Dsn1 (DSN1 component of MIS12 kinetochore complex) in Rattus norvegicus

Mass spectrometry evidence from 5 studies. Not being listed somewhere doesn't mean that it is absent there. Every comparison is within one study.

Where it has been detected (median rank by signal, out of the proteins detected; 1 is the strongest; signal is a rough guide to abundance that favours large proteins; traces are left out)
- thymus  #2300 of 3800 (1 study)
- primitive heart tube  #3700 of 7100 (1 study)
- INS-1 cells  #3200 of 5000 (1 study)
- heart primordium  #4100 of 7200 (1 study)
- INS-1E cells  #6600 of 10000 (1 study)

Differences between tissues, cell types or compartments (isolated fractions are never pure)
- Rattus norvegicus INS-1E cells | nucleus vs total lysate | 2.7-fold higher (n=3)

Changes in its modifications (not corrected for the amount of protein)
- S79 phosphorylation (Q4V7C0): differentiated rat L6 myotubes | hyperosmotic stress vs untreated | 4.1-fold lower (n=3)